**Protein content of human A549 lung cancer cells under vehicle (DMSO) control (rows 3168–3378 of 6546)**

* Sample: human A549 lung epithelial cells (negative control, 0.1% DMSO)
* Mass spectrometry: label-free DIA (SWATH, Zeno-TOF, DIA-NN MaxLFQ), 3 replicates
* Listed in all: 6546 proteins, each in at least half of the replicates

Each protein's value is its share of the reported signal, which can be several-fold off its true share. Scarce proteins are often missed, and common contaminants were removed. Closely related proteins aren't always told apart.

gene name	name	amount (ppm)
TESC	Calcineurin B homologous protein 3	38
ZMYM2	Zinc finger MYM-type protein 2	38
ERI1	3'-5' exoribonuclease 1	38
USP24	Ubiquitin carboxyl-terminal hydrolase 24	38
UPP1	Uridine phosphorylase 1	38
AP1G2	AP-1 complex subunit gamma-like 2	38
QTRT2	Queuine tRNA-ribosyltransferase accessory subunit 2	38
NME7	Nucleoside diphosphate kinase homolog 7	38
TMEM70	Transmembrane protein 70, mitochondrial	38
STX12	Syntaxin-12	38
ERAP1	Endoplasmic reticulum aminopeptidase 1	38
SP100	Nuclear autoantigen Sp-100	38
PPM1B	Protein phosphatase 1B	38
ZNF280C	Zinc finger protein 280C	38
BOLA2	BolA-like protein 2	38
POLR1B	DNA-directed RNA polymerase I subunit RPA2	38
ARSL	Arylsulfatase L	38
MGME1	Mitochondrial genome maintenance exonuclease 1	38
WDR11	WD repeat-containing protein 11	38
NEO1	Neogenin	38
NDUFA8	NADH dehydrogenase [ubiquinone] 1 alpha subcomplex subunit 8	38
VPS53	Vacuolar protein sorting-associated protein 53 homolog	38
COQ3	Ubiquinone biosynthesis O-methyltransferase, mitochondrial	38
PPFIA1	Liprin-alpha-1	38
LLGL1	Lethal(2) giant larvae protein homolog 1	38
NXN	Nucleoredoxin	38
RBM27	RNA-binding protein 27	38
MAP4K4	Mitogen-activated protein kinase kinase kinase kinase 4	38
PSME4	Proteasome activator complex subunit 4	38
MAGED1	Melanoma-associated antigen D1	38
SIPA1L3	Signal-induced proliferation-associated 1-like protein 3	38
DNAJC13	DnaJ homolog subfamily C member 13	38
ALDH1L2	Mitochondrial 10-formyltetrahydrofolate dehydrogenase	38
PPP1R10	Serine/threonine-protein phosphatase 1 regulatory subunit 10	37
SNRPGP15/SNRPG	Putative small nuclear ribonucleoprotein G-like protein 15	37
UBE4B	Ubiquitin conjugation factor E4 B	37
RETREG3	Reticulophagy regulator 3	37
MRPL22	Large ribosomal subunit protein uL22m	37
LGALS8	Galectin-8	37
APTX	Aprataxin	37
ANO10	Anoctamin-10	37
ASL	Argininosuccinate lyase	37
ABCG2	Broad substrate specificity ATP-binding cassette transporter ABCG2	37
THSD4	Thrombospondin type-1 domain-containing protein 4	37
CPT2	Carnitine O-palmitoyltransferase 2, mitochondrial	37
SLC29A1	Equilibrative nucleoside transporter 1	37
MED1	Mediator of RNA polymerase II transcription subunit 1	37
PRKAG2	5'-AMP-activated protein kinase subunit gamma-2	37
ACTR5	Actin-related protein 5	37
UBL4A	Ubiquitin-like protein 4A	37
VIPAS39	Spermatogenesis-defective protein 39 homolog	37
MORF4L1	Mortality factor 4-like protein 1	37
PFDN1	Prefoldin subunit 1	37
PPP2R1B	Serine/threonine-protein phosphatase 2A 65 kDa regulatory subunit A beta isoform	37
GALT	Galactose-1-phosphate uridylyltransferase	37
NCAPG	Condensin complex subunit 3	37
AGL	Glycogen debranching enzyme	37
MICU2	Calcium uptake protein 2, mitochondrial	37
TIMM21	Mitochondrial import inner membrane translocase subunit Tim21	37
ARHGAP18	Rho GTPase-activating protein 18	37
PSMD10	26S proteasome non-ATPase regulatory subunit 10	37
GOLGA3	Golgin subfamily A member 3	37
JAK1	Tyrosine-protein kinase JAK1	37
LXN	Latexin	37
UPK1B	Uroplakin-1b	37
CLP1	Polyribonucleotide 5'-hydroxyl-kinase Clp1	37
LLGL2	LLGL scribble cell polarity complex component 2	37
ENDOD1	Endonuclease domain-containing 1 protein	37
CASP6	Caspase-6	37
SETD7	Histone-lysine N-methyltransferase SETD7	37
EXOSC4	Exosome complex component RRP41	37
CTR9	RNA polymerase-associated protein CTR9 homolog	37
RCOR1	REST corepressor 1	37
DBR1	Lariat debranching enzyme	37
PTPRA	Receptor-type tyrosine-protein phosphatase alpha	37
CD2BP2	CD2 antigen cytoplasmic tail-binding protein 2	37
CRNKL1	Crooked neck-like protein 1	37
MRTFB	Myocardin-related transcription factor B	37
PAK1	Serine/threonine-protein kinase PAK 1	37
PDE3A	cGMP-inhibited 3',5'-cyclic phosphodiesterase 3A	37
NT5C	5'(3')-deoxyribonucleotidase, cytosolic type	37
CLCN7	H(+)/Cl(-) exchange transporter 7	37
UBFD1	Ubiquitin domain-containing protein UBFD1	37
SCLY	Selenocysteine lyase	37
CNOT2	CCR4-NOT transcription complex subunit 2	37
EIF4G3	Eukaryotic translation initiation factor 4 gamma 3	37
METTL13	eEF1A lysine and N-terminal methyltransferase	37
VPS52	Vacuolar protein sorting-associated protein 52 homolog	37
HAVCR1	Hepatitis A virus cellular receptor 1	36
PLPP2	Phospholipid phosphatase 2	36
HGH1	Protein HGH1 homolog	36
SORBS3	Vinexin	36
PTTG1IP	Pituitary tumor-transforming gene 1 protein-interacting protein	36
FBXO3	F-box only protein 3	36
FBXL18	F-box/LRR-repeat protein 18	36
DIS3L2	DIS3-like exonuclease 2	36
PDF	Peptide deformylase, mitochondrial	36
PLRG1	Pleiotropic regulator 1	36
TAMM41	Phosphatidate cytidylyltransferase, mitochondrial	36
NUBP1	Cytosolic Fe-S cluster assembly factor NUBP1	36
RAB24	Ras-related protein Rab-24	36
PRIM1	DNA primase small subunit	36
RPP38	Ribonuclease P protein subunit p38	36
COQ5	2-methoxy-6-polyprenyl-1,4-benzoquinol methylase, mitochondrial	36
IQSEC2	IQ motif and SEC7 domain-containing protein 2	36
FAF1	FAS-associated factor 1	36
TJP3	Tight junction protein ZO-3	36
PPP4R3B	Serine/threonine-protein phosphatase 4 regulatory subunit 3B	36
EPHX2	Bifunctional epoxide hydrolase 2	36
TXLNG	Gamma-taxilin	36
ITCH	E3 ubiquitin-protein ligase Itchy homolog	36
SMYD5	Protein-lysine N-trimethyltransferase SMYD5	36
PKP1	Plakophilin-1	36
PKN1	Serine/threonine-protein kinase N1	36
NCOA4	Nuclear receptor coactivator 4	36
TRMT5	tRNA (guanine(37)-N(1))-methyltransferase	36
EMC10	ER membrane protein complex subunit 10	36
KNTC1	Kinetochore-associated protein 1	36
SMAD5	Mothers against decapentaplegic homolog 5	36
CTBS	Di-N-acetylchitobiase	36
TCAF1	TRPM8 channel-associated factor 1	36
TRMT1L	tRNA (guanine(27)-N(2))-dimethyltransferase	36
TMED1	Transmembrane emp24 domain-containing protein 1	36
INPPL1	Phosphatidylinositol 3,4,5-trisphosphate 5-phosphatase 2	36
NMD3	60S ribosomal export protein NMD3	36
SMAD4	Mothers against decapentaplegic homolog 4	36
UNC119B	Protein unc-119 homolog B	36
VPS18	Vacuolar protein sorting-associated protein 18 homolog	36
XAB2	Pre-mRNA-splicing factor SYF1	36
RIF1	Telomere-associated protein RIF1	36
ANO6	Anoctamin-6	36
OGFR	Opioid growth factor receptor	36
NAA10	N-alpha-acetyltransferase 10	36
UBR7	Putative E3 ubiquitin-protein ligase UBR7	36
ASCC1	Activating signal cointegrator 1 complex subunit 1	36
ANAPC2	Anaphase-promoting complex subunit 2	35
EEA1	Early endosome antigen 1	35
ZNF326	DBIRD complex subunit ZNF326	35
MELTF	Melanotransferrin	35
SH3BGRL	Adapter SH3BGRL	35
WDR44	WD repeat-containing protein 44	35
ARHGEF2	Rho guanine nucleotide exchange factor 2	35
PSMG2	Proteasome assembly chaperone 2	35
SEC24D	Protein transport protein Sec24D	35
HDGFL2	Hepatoma-derived growth factor-related protein 2	35
BCAR1	Breast cancer anti-estrogen resistance protein 1	35
TSPAN15	Tetraspanin-15	35
ACAP2	Arf-GAP with coiled-coil, ANK repeat and PH domain-containing protein 2	35
PKLR	Pyruvate kinase PKLR	35
WASHC2A	WASH complex subunit 2A	35
FCHO2	F-BAR domain only protein 2	35
PLEKHF1	Pleckstrin homology domain-containing family F member 1	35
MAD1L1	Mitotic spindle assembly checkpoint protein MAD1	35
PBXIP1	Pre-B-cell leukemia transcription factor-interacting protein 1	35
TMUB1	Transmembrane and ubiquitin-like domain-containing protein 1	35
FNDC3B	Fibronectin type III domain-containing protein 3B	35
GNG5	Guanine nucleotide-binding protein G(I)/G(S)/G(O) subunit gamma-5	35
DHX57	Putative ATP-dependent RNA helicase DHX57	35
COIL	Coilin	35
KIF23	Kinesin-like protein KIF23	35
NEFL	Neurofilament light polypeptide	35
SCAMP4	Secretory carrier-associated membrane protein 4	35
CYP4F11	Cytochrome P450 4F11	35
TMEM41A	Transmembrane protein 41A	35
PTPRJ	Receptor-type tyrosine-protein phosphatase eta	35
EXOSC3	Exosome complex component RRP40	35
ARPC5L	Actin-related protein 2/3 complex subunit 5-like protein	35
BABAM2	BRISC and BRCA1-A complex member 2	35
GLRX	Glutaredoxin-1	35
SPECC1L	Cytospin-A	35
ACTR10	Actin-related protein 10	35
GYS1	Glycogen [starch] synthase, muscle	35
NSMCE3	Non-structural maintenance of chromosomes element 3 homolog	35
CSNK1D	Casein kinase I isoform delta	35
CCDC93	Coiled-coil domain-containing protein 93	35
FN1	Fibronectin	35
ZCCHC8	Zinc finger CCHC domain-containing protein 8	35
MYO5A	Unconventional myosin-Va	35
SMPD4	Sphingomyelin phosphodiesterase 4	35
TAF4	Transcription initiation factor TFIID subunit 4	35
NFIC	Nuclear factor 1 C-type	35
OTULIN	Ubiquitin thioesterase otulin	35
HTRA2	Serine protease HTRA2, mitochondrial	35
TBK1	Serine/threonine-protein kinase TBK1	35
RUSF1	RUS family member 1	35
RAB29	Ras-related protein Rab-7L1	35
GRK2	Beta-adrenergic receptor kinase 1	35
AGO2	Protein argonaute-2	34
UBE2V2	Ubiquitin-conjugating enzyme E2 variant 2	34
NAA35	N-alpha-acetyltransferase 35, NatC auxiliary subunit	34
GPKOW	G-patch domain and KOW motifs-containing protein	34
TLE3	Transducin-like enhancer protein 3	34
WDR46	WD repeat-containing protein 46	34
DNAJC1	DnaJ homolog subfamily C member 1	34
USP47	Ubiquitin carboxyl-terminal hydrolase 47	34
DNAJB14	DnaJ homolog subfamily B member 14	34
PIH1D1	PIH1 domain-containing protein 1	34
CMIP	C-Maf-inducing protein	34
GULP1	PTB domain-containing engulfment adapter protein 1	34
GTF3C3	General transcription factor 3C polypeptide 3	34
PCCA	Propionyl-CoA carboxylase alpha chain, mitochondrial	34
ANAPC7	Anaphase-promoting complex subunit 7	34
POP7	Ribonuclease P protein subunit p20	34
KIF13B	Kinesin-like protein KIF13B	34
MDN1	Midasin	34
SLC12A4	Solute carrier family 12 member 4	34
YTHDC1	YTH domain-containing protein 1	34
BCL2L13	Bcl-2-like protein 13	34
NUDT16	U8 snoRNA-decapping enzyme	34
LHPP	Phospholysine phosphohistidine inorganic pyrophosphate phosphatase	34
KDSR	3-ketodihydrosphingosine reductase	34